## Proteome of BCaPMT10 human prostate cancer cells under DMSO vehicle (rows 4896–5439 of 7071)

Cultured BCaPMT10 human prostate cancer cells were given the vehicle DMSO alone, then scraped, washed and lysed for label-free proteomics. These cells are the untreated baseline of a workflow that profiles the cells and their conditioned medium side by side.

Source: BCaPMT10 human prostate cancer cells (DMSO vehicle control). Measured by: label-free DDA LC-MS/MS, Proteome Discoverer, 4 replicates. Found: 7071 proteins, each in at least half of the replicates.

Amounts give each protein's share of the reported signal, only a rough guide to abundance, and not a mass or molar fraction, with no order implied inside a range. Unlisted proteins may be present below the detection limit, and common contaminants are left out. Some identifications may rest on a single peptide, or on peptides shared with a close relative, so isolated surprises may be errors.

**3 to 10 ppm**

| Gene | Protein name |
| --- | --- |
| ABCB5 | ATP-binding cassette sub-family B member 5 |
| ABCB6 | ATP-binding cassette sub-family B member 6 |
| ABCB8 | Mitochondrial potassium channel ATP-binding subunit |
| ABI2 | Abl interactor 2 |
| ACE | Angiotensin-converting enzyme |
| ACSM1 | Acyl-coenzyme A synthetase ACSM1, mitochondrial |
| ADAM15 | Disintegrin and metalloproteinase domain-containing protein 15 |
| ADAM28 | Disintegrin and metalloproteinase domain-containing protein 28 |
| ADCYAP1R1 | Pituitary adenylate cyclase-activating polypeptide type I receptor |
| ADIRF | Adipogenesis regulatory factor |
| ALDH4A1 | Delta-1-pyrroline-5-carboxylate dehydrogenase, mitochondrial |
| ANAPC2 | Anaphase-promoting complex subunit 2 |
| ANK1 | Ankyrin-1 |
| ANKFY1 | Rabankyrin-5 |
| ANKLE1 | Ankyrin repeat and LEM domain-containing protein 1 |
| ANKRD11 | Ankyrin repeat domain-containing protein 11 |
| AP3M1 | AP-3 complex subunit mu-1 |
| AP3S1 | AP-3 complex subunit sigma-1 |
| APOBEC3C | DNA dC->dU-editing enzyme APOBEC-3C |
| APOL1 | Apolipoprotein L1 |
| ARB2A | Cotranscriptional regulator ARB2A |
| ARHGEF7 | Rho guanine nucleotide exchange factor 7 |
| ARID1A | AT-rich interactive domain-containing protein 1A |
| ARL6IP6 | ADP-ribosylation factor-like protein 6-interacting protein 6 |
| ARMC8 | Armadillo repeat-containing protein 8 |
| ASCC2 | Activating signal cointegrator 1 complex subunit 2 |
| ASPM | Abnormal spindle-like microcephaly-associated protein |
| ASS1 | Argininosuccinate synthase |
| ATP13A3 | Polyamine-transporting ATPase 13A3 |
| ATP6V0C | V-type proton ATPase 16 kDa proteolipid subunit c |
| BIRC6 | Dual E2 ubiquitin-conjugating enzyme/E3 ubiquitin-protein ligase BIRC6 |
| BLMH | Bleomycin hydrolase |
| BMP7 | Bone morphogenetic protein 7 |
| BTBD16 | BTB/POZ domain-containing protein 16 |
| C11orf54 | Ester hydrolase C11orf54 |
| C15orf32 | Uncharacterized protein C15orf32 |
| CACHD1 | VWFA and cache domain-containing protein 1 |
| CALML4 | Calmodulin-like protein 4 |
| CAPN13 | Calpain-13 |
| CARHSP1 | Calcium-regulated heat-stable protein 1 |
| CASS4 | Cas scaffolding protein family member 4 |
| CBY2 | Protein chibby homolog 2 |
| CBY3 | Sperm annulus positionning complex subunit Chibby3 |
| CCDC134 | Coiled-coil domain-containing protein 134 |
| CCDC196 | Coiled-coil domain-containing protein 196 |
| CCHCR1 | Coiled-coil alpha-helical rod protein 1 |
| CCPG1 | Cell cycle progression protein 1 |
| CDK13 | Cyclin-dependent kinase 13 |
| CETN3 | Centrin-3 |
| CHL1 | Neural cell adhesion molecule L1-like protein |
| CHMP4A | Charged multivesicular body protein 4a |
| CHRNA6 | Neuronal acetylcholine receptor subunit alpha-6 |
| CHST4 | Carbohydrate sulfotransferase 4 |
| CLDN9 | Claudin-9 |
| CLIP2 | CAP-Gly domain-containing linker protein 2 |
| CMA1 | Chymase |
| CMTM6 | CKLF-like MARVEL transmembrane domain-containing protein 6 |
| COL5A2 | Collagen alpha-2(V) chain |
| COMMD3 | COMM domain-containing protein 3 |
| CPE | Carboxypeptidase E |
| CPSF4 | Cleavage and polyadenylation specificity factor subunit 4 |
| CROCC2 | Ciliary rootlet coiled-coil protein 2 |
| CRP | C-reactive protein |
| CRPPA | D-ribitol-5-phosphate cytidylyltransferase |
| CSAD | Cysteine sulfinic acid decarboxylase |
| CWC27 | Spliceosome-associated protein CWC27 homolog |
| CYBA | Cytochrome b-245 light chain |
| CYBB | NADPH oxidase 2 |
| CYBC1 | Cytochrome b-245 chaperone 1 |
| CYP2D6 | Cytochrome P450 2D6 |
| CYSTM1 | Cysteine-rich and transmembrane domain-containing protein 1 |
| CYTH3 | Cytohesin-3 |
| CZIB | CXXC motif containing zinc binding protein |
| DCTN4 | Dynactin subunit 4 |
| DERA | Deoxyribose-phosphate aldolase |
| DGKZ | Diacylglycerol kinase zeta |
| DHX8 | ATP-dependent RNA helicase DHX8 |
| DNAJA4 | DnaJ homolog subfamily A member 4 |
| DNAJC2 | DnaJ homolog subfamily C member 2 |
| DNAJC5 | DnaJ homolog subfamily C member 5 |
| DNTTIP1 | Deoxynucleotidyltransferase terminal-interacting protein 1 |
| DOCK5 | Dedicator of cytokinesis protein 5 |
| DOCK9 | Dedicator of cytokinesis protein 9 |
| DST | Dystonin |
| DUSP11 | RNA/RNP complex-1-interacting phosphatase |
| EAF1 | ELL-associated factor 1 |
| EFCAB5 | EF-hand calcium-binding domain-containing protein 5 |
| EFL1 | Elongation factor-like GTPase 1 |
| EIF1AY | Eukaryotic translation initiation factor 1A, Y-chromosomal |
| EIF4EBP1 | Eukaryotic translation initiation factor 4E-binding protein 1 |
| ELAPOR1 | Endosome/lysosome-associated apoptosis and autophagy regulator 1 |
| ELMOD2 | ELMO domain-containing protein 2 |
| ENPEP | Glutamyl aminopeptidase |
| ENTPD1 | Ectonucleoside triphosphate diphosphohydrolase 1 |
| EPAS1 | Endothelial PAS domain-containing protein 1 |
| FADD | FAS-associated death domain protein |
| FAM135A | Protein FAM135A |
| FAM177A1 | Protein FAM177A1 |
| FAM90A22 | Protein FAM90A22 |
| FBH1 | F-box DNA helicase 1 |
| FBLL1 | RNA 2'-O-methyltransferase FBLL1 |
| FEM1A | Protein fem-1 homolog A |
| FIGNL1 | Fidgetin-like protein 1 |
| FZD10 | Frizzled-10 |
| GABBR2 | Gamma-aminobutyric acid type B receptor subunit 2 |
| GABPA | GA-binding protein alpha chain |
| GALNS | N-acetylgalactosamine-6-sulfatase |
| GALNT18 | Polypeptide N-acetylgalactosaminyltransferase 18 |
| GBP6 | Guanylate-binding protein 6 |
| GLB1L | Beta-galactosidase-1-like protein |
| GLB1L2 | Beta-galactosidase-1-like protein 2 |
| GLMN | Glomulin |
| GMDS | GDP-mannose 4,6 dehydratase |
| GMFB | Glia maturation factor beta |
| GNA15 | Guanine nucleotide-binding protein subunit alpha-15 |
| GNB4 | Guanine nucleotide-binding protein subunit beta-4 |
| GNG10 | Guanine nucleotide-binding protein G(I)/G(S)/G(O) subunit gamma-10 |
| GRM1 | Metabotropic glutamate receptor 1 |
| GSTZ1 | Maleylacetoacetate isomerase |
| GTF2A2 | Transcription initiation factor IIA subunit 2 |
| GTF2H1 | General transcription factor IIH subunit 1 |
| GTF2H2C | General transcription factor IIH subunit 2-like protein |
| GTF3C2 | General transcription factor 3C polypeptide 2 |
| GUF1 | Translation factor GUF1, mitochondrial |
| GUK1 | Guanylate kinase |
| GXYLT1 | Glucoside xylosyltransferase 1 |
| HAPLN1 | Hyaluronan and proteoglycan link protein 1 |
| HCK | Tyrosine-protein kinase HCK |
| HEATR6 | HEAT repeat-containing protein 6 |
| HERC4 | Probable E3 ubiquitin-protein ligase HERC4 |
| HERPUD1 | Homocysteine-responsive endoplasmic reticulum-resident ubiquitin-like domain member 1 protein |
| HGH1 | Protein HGH1 homolog |
| HIKESHI | Protein Hikeshi |
| HIPK3 | Homeodomain-interacting protein kinase 3 |
| HIVEP1 | Zinc finger protein 40 |
| ICMT | Protein-S-isoprenylcysteine O-methyltransferase |
| IGBP1 | Immunoglobulin-binding protein 1 |
| IGLL5 | Immunoglobulin lambda-like polypeptide 5 |
| IL13RA2 | Interleukin-13 receptor subunit alpha-2 |
| INPP5J | Phosphatidylinositol 4,5-bisphosphate 5-phosphatase A |
| INTS5 | Integrator complex subunit 5 |
| IQCE | IQ domain-containing protein E |
| IRAG1 | Inositol 1,4,5-triphosphate receptor associated 1 |
| IRF2BP1 | Interferon regulatory factor 2-binding protein 1 |
| ISYNA1 | Inositol-3-phosphate synthase 1 |
| JADE3 | Protein Jade-3 |
| JAM3 | Junctional adhesion molecule C |
| JOSD1 | Josephin-1 |
| JPH3 | Junctophilin-3 |
| KEAP1 | Kelch-like ECH-associated protein 1 |
| KIAA0753 | Protein moonraker |
| KIF2C | Kinesin-like protein KIF2C |
| KTI12 | Protein KTI12 homolog |
| L1RE1 | LINE-1 retrotransposable element ORF1 protein |
| LANCL1 | Glutathione S-transferase LANCL1 |
| LEPROT | Leptin receptor gene-related protein |
| LILRA3 | Leukocyte immunoglobulin-like receptor subfamily A member 3 |
| LIMCH1 | LIM and calponin homology domains-containing protein 1 |
| LRRC71 | Leucine-rich repeat-containing protein 71 |
| LRRC9 | Leucine-rich repeat-containing protein 9 |
| LTN1 | E3 ubiquitin-protein ligase listerin |
| LYN | Tyrosine-protein kinase Lyn |
| MAD2L1 | Mitotic spindle assembly checkpoint protein MAD2A |
| MANBA | Beta-mannosidase |
| MAP3K6 | Mitogen-activated protein kinase kinase kinase 6 |
| MAT1A | S-adenosylmethionine synthase isoform type-1 |
| MAZ | Myc-associated zinc finger protein |
| MED20 | Mediator of RNA polymerase II transcription subunit 20 |
| MED22 | Mediator of RNA polymerase II transcription subunit 22 |
| MED29 | Mediator of RNA polymerase II transcription subunit 29 |
| MFN1 | Mitofusin-1 |
| MND1 | Meiotic nuclear division protein 1 homolog |
| MPC2 | Mitochondrial pyruvate carrier 2 |
| MPHOSPH8 | M-phase phosphoprotein 8 |
| MPI | Mannose-6-phosphate isomerase |
| MROH2A | Maestro heat-like repeat-containing protein family member 2A |
| MSI1 | RNA-binding protein Musashi homolog 1 |
| MTERF2 | Transcription termination factor 2, mitochondrial |
| MYH7B | Myosin-7B |
| N4BP2L1 | NEDD4-binding protein 2-like 1 |
| NALCN | Sodium leak channel NALCN |
| NAV3 | Neuron navigator 3 |
| NEK3 | Serine/threonine-protein kinase Nek3 |
| NFIC | Nuclear factor 1 C-type |
| NFYC | Nuclear transcription factor Y subunit gamma |
| NHERF2 | Na(+)/H(+) exchange regulatory cofactor NHE-RF2 |
| NIF3L1 | NIF3-like protein 1 |
| NKAP | NF-kappa-B-activating protein |
| NRGN | Neurogranin |
| NUDCD2 | NudC domain-containing protein 2 |
| NXT1 | NTF2-related export protein 1 |
| OCRL | Inositol polyphosphate 5-phosphatase OCRL |
| OFD1 | Centriole and centriolar satellite protein OFD1 |
| ONECUT1 | Hepatocyte nuclear factor 6 |
| OSBPL2 | Oxysterol-binding protein-related protein 2 |
| OTUD6B | Deubiquitinase OTUD6B |
| PABPC4L | Polyadenylate-binding protein 4-like |
| PAK1IP1 | p21-activated protein kinase-interacting protein 1 |
| PALB2 | Partner and localizer of BRCA2 |
| PAXBP1 | PAX3- and PAX7-binding protein 1 |
| PCBD1 | Pterin-4-alpha-carbinolamine dehydratase |
| PCDH1 | Protocadherin-1 |
| PCDHB5 | Protocadherin beta-5 |
| PCGF2 | Polycomb group RING finger protein 2 |
| PCSK1N | ProSAAS |
| PDE7A | High affinity 3',5'-cyclic-AMP phosphodiesterase 7A |
| PDZD2 | PDZ domain-containing protein 2 |
| PER3 | Period circadian protein homolog 3 |
| PHLDA2 | Pleckstrin homology-like domain family A member 2 |
| PI4KB | Phosphatidylinositol 4-kinase beta |
| PIR | Pirin |
| PLA2G4F | Cytosolic phospholipase A2 zeta |
| PLB1 | Phospholipase B1, membrane-associated |
| PLCB2 | 1-phosphatidylinositol 4,5-bisphosphate phosphodiesterase beta-2 |
| PLEKHG4 | Puratrophin-1 |
| POFUT2 | GDP-fucose protein O-fucosyltransferase 2 |
| POLR1F | DNA-directed RNA polymerase I subunit RPA43 |
| POLR3A | DNA-directed RNA polymerase III subunit RPC1 |
| POTEF | POTE ankyrin domain family member F |
| PPFIA4 | Liprin-alpha-4 |
| PPM1B | Protein phosphatase 1B |
| PPP1R2 | Protein phosphatase inhibitor 2 |
| PPP2R5C | Serine/threonine-protein phosphatase 2A 56 kDa regulatory subunit gamma isoform |
| PPP3CC | Serine/threonine-protein phosphatase 2B catalytic subunit gamma isoform |
| PREPL | Prolyl endopeptidase-like |
| PRKAA1 | 5'-AMP-activated protein kinase catalytic subunit alpha-1 |
| PRKD2 | Serine/threonine-protein kinase D2 |
| PROZ | Vitamin K-dependent protein Z |
| PRPS2 | Ribose-phosphate pyrophosphokinase 2 |
| PSD3 | PH and SEC7 domain-containing protein 3 |
| PSMG2 | Proteasome assembly chaperone 2 |
| RABGAP1L | Rab GTPase-activating protein 1-like, isoform 10 |
| RAI14 | Ankycorbin |
| RALGAPA2 | Ral GTPase-activating protein subunit alpha-2 |
| RAMAC | RNA guanine-N7 methyltransferase activating subunit |
| RASAL1 | RasGAP-activating-like protein 1 |
| REEP4 | Receptor expression-enhancing protein 4 |
| RNF168 | E3 ubiquitin-protein ligase RNF168 |
| RNF175 | RING finger protein 175 |
| RPAP1 | RNA polymerase II-associated protein 1 |
| RPRD1A | Regulation of nuclear pre-mRNA domain-containing protein 1A |
| RPS6KA1 | Ribosomal protein S6 kinase alpha-1 |
| RTN1 | Reticulon-1 |
| SCN11A | Sodium channel protein type 11 subunit alpha |
| SCN8A | Sodium channel protein type 8 subunit alpha |
| SCRN3 | Secernin-3 |
| SELENOH | Selenoprotein H |
| SEMA3A | Semaphorin-3A |
| SEMA6C | Semaphorin-6C |
| SERF2 | Small EDRK-rich factor 2 |
| SGPP1 | Sphingosine-1-phosphate phosphatase 1 |
| SH2D4B | SH2 domain-containing protein 4B |
| SHC3 | SHC-transforming protein 3 |
| SLC25A15 | Mitochondrial ornithine transporter 1 |
| SLC35A2 | UDP-galactose translocator |
| SLC9B2 | Sodium/hydrogen exchanger 9B2 |
| SMC6 | Structural maintenance of chromosomes protein 6 |
| SMDT1 | Essential MCU regulator, mitochondrial |
| SMIM20 | Small integral membrane protein 20 |
| SNAI1 | Zinc finger protein SNAI1 |
| SPG11 | Spatacsin |
| SRPK3 | SRSF protein kinase 3 |
| SSH1 | Protein phosphatase Slingshot homolog 1 |
| STARD3NL | STARD3 N-terminal-like protein |
| STRIP1 | Striatin-interacting protein 1 |
| STX17 | Syntaxin-17 |
| SUCO | SUN domain-containing ossification factor |
| SVIP | Small VCP/p97-interacting protein |
| TAB1 | TGF-beta-activated kinase 1 and MAP3K7-binding protein 1 |
| TASOR | Protein TASOR |
| TBC1D23 | TBC1 domain family member 23 |
| TBC1D5 | TBC1 domain family member 5 |
| TBR1 | T-box brain protein 1 |
| TCEAL2 | Transcription elongation factor A protein-like 2 |
| TENM4 | Teneurin-4 |
| TFAP2B | Transcription factor AP-2-beta |
| THPO | Thrombopoietin |
| TLR7 | Toll-like receptor 7 |
| TM7SF2 | Delta(14)-sterol reductase TM7SF2 |
| TMBIM1 | Protein lifeguard 3 |
| TMBIM6 | Bax inhibitor 1 |
| TMEM25 | Transmembrane protein 25 |
| TMEM59 | Transmembrane protein 59 |
| TMEM63A | Mechanosensitive cation channel TMEM63A |
| TMEM63C | Osmosensitive cation channel TMEM63C |
| TMLHE | Trimethyllysine dioxygenase, mitochondrial |
| TMPRSS11D | Transmembrane protease serine 11D |
| TNPO3 | Transportin-3 |
| TRAF7 | E3 ubiquitin-protein ligase TRAF7 |
| TRIM23 | E3 ubiquitin-protein ligase TRIM23 |
| TRIM38 | E3 ubiquitin-protein ligase TRIM38 |
| TRIM45 | E3 ubiquitin-protein ligase TRIM45 |
| TRIP4 | Activating signal cointegrator 1 |
| TRPM2 | Transient receptor potential cation channel subfamily M member 2 |
| TSC22D1 | TSC22 domain family protein 1 |
| TSC22D2 | TSC22 domain family protein 2 |
| TSPAN31 | Tetraspanin-31 |
| TTC39A | Tetratricopeptide repeat protein 39A |
| TYRO3 | Tyrosine-protein kinase receptor TYRO3 |
| UBE2D2 | Ubiquitin-conjugating enzyme E2 D2 |
| UBE2V2 | Ubiquitin-conjugating enzyme E2 variant 2 |
| UBR1 | E3 ubiquitin-protein ligase UBR1 |
| UPF2 | Regulator of nonsense transcripts 2 |
| UQCC6 | Ubiquinol-cytochrome c reductase complex assembly factor 6 |
| VEZF1 | Vascular endothelial zinc finger 1 |
| VMA12 | Vacuolar ATPase assembly protein VMA12 |
| VPS25 | Vacuolar protein-sorting-associated protein 25 |
| VTI1A | Vesicle transport through interaction with t-SNAREs homolog 1A |
| WARS2 | Tryptophan--tRNA ligase, mitochondrial |
| XKR4 | XK-related protein 4 |
| ZBTB7A | Zinc finger and BTB domain-containing protein 7A |
| ZFC3H1 | Zinc finger C3H1 domain-containing protein |
| ZFHX2 | Zinc finger homeobox protein 2 |
| ZFP91 | E3 ubiquitin-protein ligase ZFP91 |
| ZNF248 | Zinc finger protein 248 |
| ZNF266 | Zinc finger protein 266 |
| ZNF561 | Zinc finger protein 561 |
| ZNF598 | E3 ubiquitin-protein ligase ZNF598 |
| ZNF606 | Zinc finger protein 606 |
| ZNF729 | Zinc finger protein 729 |
| ZNFX1 | NFX1-type zinc finger-containing protein 1 |
| ZRSR2 | U2 small nuclear ribonucleoprotein auxiliary factor 35 kDa subunit-related protein 2 |

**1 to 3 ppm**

| Symbol | Name |
| --- | --- |
| ABCC2 | ATP-binding cassette sub-family C member 2 |
| ACSF3 | Malonate--CoA ligase ACSF3, mitochondrial |
| ACSS2 | Acetyl-coenzyme A synthetase, cytoplasmic |
| ADAMTS15 | A disintegrin and metalloproteinase with thrombospondin motifs 15 |
| ADI1 | Acireductone dioxygenase |
| AKAP1 | A-kinase anchor protein 1, mitochondrial |
| AKR1C3 | Aldo-keto reductase family 1 member C3 |
| ALKBH5 | RNA demethylase ALKBH5 |
| AMPD3 | AMP deaminase 3 |
| ANKHD1 | Ankyrin repeat and KH domain-containing protein 1 |
| ANKRD33 | Photoreceptor ankyrin repeat protein |
| ARAP1 | Arf-GAP with Rho-GAP domain, ANK repeat and PH domain-containing protein 1 |
| ARHGAP35 | Rho GTPase-activating protein 35 |
| ASCC3 | Activating signal cointegrator 1 complex subunit 3 |
| ATF7 | Cyclic AMP-dependent transcription factor ATF-7 |
| ATP2B4 | Plasma membrane calcium-transporting ATPase 4 |
| ATP5MGL | ATP synthase subunit g 2, mitochondrial |
| B3GAT3 | Galactosylgalactosylxylosylprotein 3-beta-glucuronosyltransferase 3 |
| B3GNT3 | N-acetyllactosaminide beta-1,3-N-acetylglucosaminyltransferase 3 |
| BABAM2 | BRISC and BRCA1-A complex member 2 |
| BDP1 | Transcription factor TFIIIB component B'' homolog |
| BRCA2 | Breast cancer type 2 susceptibility protein |
| BRD3 | Bromodomain-containing protein 3 |
| C11orf68 | UPF0696 protein C11orf68 |
| C1D | Nuclear nucleic acid-binding protein C1D |
| CA9 | Carbonic anhydrase 9 |
| CABP4 | Calcium-binding protein 4 |
| CBFA2T3 | Protein CBFA2T3 |
| CCDC62 | Coiled-coil domain-containing protein 62 |
| CCNB1 | G2/mitotic-specific cyclin-B1 |
| CD274 | Programmed cell death 1 ligand 1 |
| CD48 | CD48 antigen |
| CDC42SE2 | CDC42 small effector protein 2 |
| CEP350 | Centrosome-associated protein 350 |
| CHD1L | Chromodomain-helicase-DNA-binding protein 1-like |
| CHUK | Inhibitor of nuclear factor kappa-B kinase subunit alpha |
| CIDEB | Lipid transferase CIDEB |
| CLIP1 | CAP-Gly domain-containing linker protein 1 |
| CLP1 | Polyribonucleotide 5'-hydroxyl-kinase Clp1 |
| CNTNAP2 | Contactin-associated protein-like 2 |
| COL6A1 | Collagen alpha-1(VI) chain |
| COQ6 | Ubiquinone biosynthesis monooxygenase COQ6, mitochondrial |
| COQ8A | Atypical kinase COQ8A, mitochondrial |
| CSMD1 | CUB and sushi domain-containing protein 1 |
| CUX1 | Protein CASP |
| CUX2 | Homeobox protein cut-like 2 |
| DCAF1 | DDB1- and CUL4-associated factor 1 |
| DCTN5 | Dynactin subunit 5 |
| DDX11L8 | Putative ATP-dependent DNA helicase DDX11-like protein 8 |
| DDX53 | Probable ATP-dependent RNA helicase DDX53 |
| DHRS4L2 | Dehydrogenase/reductase SDR family member 4-like 2 |
| DHTKD1 | 2-oxoadipate dehydrogenase complex component E1 |
| DNAH2 | Dynein axonemal heavy chain 2 |
| DONSON | Protein downstream neighbor of Son |
| DPEP1 | Dipeptidase 1 |
| DPYS | Dihydropyrimidinase |
| DYNLT1 | Dynein light chain Tctex-type 1 |
| EIF2B3 | Translation initiation factor eIF2B subunit gamma |
| EIF2D | Eukaryotic translation initiation factor 2D |
| ELOF1 | Transcription elongation factor 1 homolog |
| EREG | Proepiregulin |
| ERVFC1-1 | Endogenous retrovirus group FC1 member 1 Env polyprotein |
| ERVMER34-1 | Endogenous retroviral envelope protein HEMO |
| ERVPABLB-1 | Endogenous retrovirus group PABLB member 1 Env polyprotein |
| EVC | EvC complex member EVC |
| F8 | Coagulation factor VIII |
| FAM114A1 | Protein NOXP20 |
| FAM169A | Soluble lamin-associated protein of 75 kDa |
| FAM184A | Protein FAM184A |
| FAM234A | Protein FAM234A |
| FARP2 | FERM, ARHGEF and pleckstrin domain-containing protein 2 |
| FAS | Tumor necrosis factor receptor superfamily member 6 |
| FBLIM1 | Filamin-binding LIM protein 1 |
| FBXW2 | F-box/WD repeat-containing protein 2 |
| FERMT2 | Fermitin family homolog 2 |
| FLT3 | Receptor-type tyrosine-protein kinase FLT3 |
| FNIP1 | Folliculin-interacting protein 1 |
| FOXI2 | Forkhead box protein I2 |
| GINS1 | DNA replication complex GINS protein PSF1 |
| GSDMD | Gasdermin-D |
| GSTM3 | Glutathione S-transferase Mu 3 |
| GTDC1 | tRNA-queuosine alpha-mannosyltransferase |
| HACL1 | 2-hydroxyacyl-CoA lyase 1 |
| HAUS4 | HAUS augmin-like complex subunit 4 |
| HDAC4 | Histone deacetylase 4 |
| HEBP2 | Heme-binding protein 2 |
| HIF1AN | Hypoxia-inducible factor 1-alpha inhibitor |
| HIRIP3 | HIRA-interacting protein 3 |
| HMGCR | 3-hydroxy-3-methylglutaryl-coenzyme A reductase |
| HYKK | Hydroxylysine kinase |
| IFI44L | Interferon-induced protein 44-like |
| IGF2BP1 | Insulin-like growth factor 2 mRNA-binding protein 1 |
| IGFBP6 | Insulin-like growth factor-binding protein 6 |
| IMUP | Immortalization up-regulated protein |
| INTS8 | Integrator complex subunit 8 |
| IQCB1 | IQ calmodulin-binding motif-containing protein 1 |
| ISG20L2 | Interferon-stimulated 20 kDa exonuclease-like 2 |
| JAK3 | Tyrosine-protein kinase JAK3 |
| JPH1 | Junctophilin-1 |
| JTB | Protein JTB |
| JUNB | Transcription factor JunB |
| KCNAB2 | Voltage-gated potassium channel subunit beta-2 |
| KIAA1614 | Uncharacterized protein KIAA1614 |
| KIAA1671 | Uncharacterized protein KIAA1671 |
| KIF1C | Kinesin-like protein KIF1C |
| KIF21B | Kinesin-like protein KIF21B |
| KIF3A | Kinesin-like protein KIF3A |
| KIN | DNA/RNA-binding protein KIN17 |
| KIRREL1 | Kin of IRRE-like protein 1 |
| KLHL3 | Kelch-like protein 3 |
| LGALSL | Galectin-related protein |
| LGI1 | Leucine-rich glioma-inactivated protein 1 |
| LHX6 | LIM/homeobox protein Lhx6 |
| LIG1 | DNA ligase 1 |
| LNPK | Endoplasmic reticulum junction formation protein lunapark |
| LPGAT1 | Acyl-CoA:lysophosphatidylglycerol acyltransferase 1 |
| LRRIQ1 | Leucine-rich repeat- and IQ domain-containing protein 1 |
| LYRM2 | LYR motif-containing protein 2 |
| MAP3K8 | Mitogen-activated protein kinase kinase kinase 8 |
| MAP7D1 | MAP7 domain-containing protein 1 |
| MAPK8 | Mitogen-activated protein kinase 8 |
| MC4R | Melanocortin receptor 4 |
| MCCD1 | Mitochondrial coiled-coil domain protein 1 |
| MCOLN2 | Mucolipin-2 |
| MED19 | Mediator of RNA polymerase II transcription subunit 19 |
| MGAM2 | Probable maltase-glucoamylase 2 |
| MIER1 | Mesoderm induction early response protein 1 |
| MRPL52 | Large ribosomal subunit protein mL52 |
| MT1E | Metallothionein-1E |
| MYLK2 | Myosin light chain kinase 2, skeletal/cardiac muscle |
| MYOT | Myotilin |
| NADK2 | NAD kinase 2, mitochondrial |
| NDC80 | Kinetochore protein NDC80 homolog |
| NEMP1 | Nuclear envelope integral membrane protein 1 |
| NHSL2 | NHS-like protein 2 |
| NOL3 | Nucleolar protein 3 |
| NPAT | Protein NPAT |
| NPIPB6 | Nuclear pore complex-interacting protein family member B6 |
| NRM | Nurim |
| NSL1 | Kinetochore-associated protein NSL1 homolog |
| NSMCE4A | Non-structural maintenance of chromosomes element 4 homolog A |
| NSUN7 | Putative methyltransferase NSUN7 |
| NUDT16L1 | Tudor-interacting repair regulator protein |
| NUDT2 | Bis(5'-nucleosyl)-tetraphosphatase [asymmetrical] |
| NXT2 | NTF2-related export protein 2 |
| OLFML1 | Olfactomedin-like protein 1 |
| OR4K17 | Olfactory receptor 4K17 |
| PAPOLG | Poly(A) polymerase gamma |
| PCDHGA8 | Protocadherin gamma-A8 |
| PDE1B | Dual specificity calcium/calmodulin-dependent 3',5'-cyclic nucleotide phosphodiesterase 1B |
| PDGFA | Platelet-derived growth factor subunit A |
| PDK3 | [Pyruvate dehydrogenase (acetyl-transferring)] kinase isozyme 3, mitochondrial |
| PDLIM5 | PDZ and LIM domain protein 5 |
| PGM5 | Phosphoglucomutase-like protein 5 |
| PHF20 | PHD finger protein 20 |
| PIK3CG | Phosphatidylinositol 4,5-bisphosphate 3-kinase catalytic subunit gamma isoform |
| PIMREG | Protein PIMREG |
| PLCB1 | 1-phosphatidylinositol 4,5-bisphosphate phosphodiesterase beta-1 |
| PLPP6 | Polyisoprenoid diphosphate/phosphate phosphohydrolase PLPP6 |
| PLSCR1 | Phospholipid scramblase 1 |
| PLXNA3 | Plexin-A3 |
| PLXNC1 | Plexin-C1 |
| POMK | Protein O-mannose kinase |
| POP7 | Ribonuclease P protein subunit p20 |
| PPBP | Platelet basic protein |
| PPP1R12B | Protein phosphatase 1 regulatory subunit 12B |
| PPP1R18 | Phostensin |
| PPP2R5B | Serine/threonine-protein phosphatase 2A 56 kDa regulatory subunit beta isoform |
| PPP4R4 | Serine/threonine-protein phosphatase 4 regulatory subunit 4 |
| PRDM15 | PR domain zinc finger protein 15 |
| PRUNE2 | Protein prune homolog 2 |
| PTP4A1 | Protein tyrosine phosphatase type IVA 1 |
| PTP4A2 | Protein tyrosine phosphatase type IVA 2 |
| PTRHD1 | Putative peptidyl-tRNA hydrolase PTRHD1 |
| RAB32 | Ras-related protein Rab-32 |
| RASA3 | Ras GTPase-activating protein 3 |
| RBM6 | RNA-binding protein 6 |
| RGS9BP | Regulator of G-protein signaling 9-binding protein |
| RMND5B | E3 ubiquitin-protein transferase RMND5B |
| ROBO1 | Roundabout homolog 1 |
| RPS6KA2 | Ribosomal protein S6 kinase alpha-2 |
| SARG | Specifically androgen-regulated gene protein |
| SCEL | Sciellin |
| SCN4A | Sodium channel protein type 4 subunit alpha |
| SCOC | Short coiled-coil protein |
| SHKBP1 | SH3KBP1-binding protein 1 |
| SLC1A1 | Excitatory amino acid transporter 3 |
| SLC22A1 | Solute carrier family 22 member 1 |
| SLC39A11 | Zinc transporter ZIP11 |
| SLC4A8 | Electroneutral sodium bicarbonate exchanger 1 |
| SLC7A6 | Y+L amino acid transporter 2 |
| SLX4 | Structure-specific endonuclease subunit SLX4 |
| SP1 | Transcription factor Sp1 |
| SRGAP2 | SLIT-ROBO Rho GTPase-activating protein 2 |
| STAT6 | Signal transducer and activator of transcription 6 |
| SYCP3 | Synaptonemal complex protein 3 |
| SYNPO2 | Synaptopodin-2 |
| TAF9 | Transcription initiation factor TFIID subunit 9 |
| TAMM41 | Phosphatidate cytidylyltransferase, mitochondrial |
| TCAF1 | TRPM8 channel-associated factor 1 |
| TEKT5 | Tektin-5 |
| TENT5B | Terminal nucleotidyltransferase 5B |
| TEX52 | Testis-expressed protein 52 |
| TLDC2 | TLD domain-containing protein 2 |
| TMEM147 | BOS complex subunit TMEM147 |
| TMEM35B | Transmembrane protein 35B |
| TOR2A | Prosalusin |
| TRAK1 | Trafficking kinesin-binding protein 1 |
| TRIM21 | E3 ubiquitin-protein ligase TRIM21 |
| TRPS1 | Zinc finger transcription factor Trps1 |
| TSEN34 | tRNA-splicing endonuclease subunit Sen34 |
| TSGA10 | Testis-specific gene 10 protein |
| TTC36 | Tetratricopeptide repeat protein 36 |
| UBE2L6 | Ubiquitin/ISG15-conjugating enzyme E2 L6 |
| UBE2T | Ubiquitin-conjugating enzyme E2 T |
| WASL | Actin nucleation-promoting factor WASL |
| WNK4 | Serine/threonine-protein kinase WNK4 |
| ZFAND6 | AN1-type zinc finger protein 6 |
| ZNF273 | Zinc finger protein 273 |
| ZNF28 | Zinc finger protein 28 |
| ZNF316 | Zinc finger protein 316 |
| ZNF687 | Zinc finger protein 687 |